Chlamydomonas reinhardtii SSA14, Kynurenine 3-monooxygenase___(1 of 5) 1.14.13.9 - Kynurenine 3-monooxygenase / Kynurenine 3-hydroxylase

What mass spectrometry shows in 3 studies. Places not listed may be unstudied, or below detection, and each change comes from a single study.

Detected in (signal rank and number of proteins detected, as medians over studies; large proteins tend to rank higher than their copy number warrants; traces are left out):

- cultured cells: no. 2200 of 3300 (2 studies, 2000 to 2300)

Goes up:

- high light for 24 h vs normal light — Chlamydomonas reinhardtii cells grown photoautotrophically in TP medium (strains CC-124, CC-125 and CC-4375 IFT46::YFP) — 2.6× (n=12)

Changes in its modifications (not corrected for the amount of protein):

- S81 phosphorylation (CHLRE_01g026900v5): high light for 24 h vs normal light — Chlamydomonas reinhardtii cells grown photoautotrophically in TP medium (strains CC-124, CC-125 and CC-4375 IFT46::YFP) — 1.7× lower (n=12)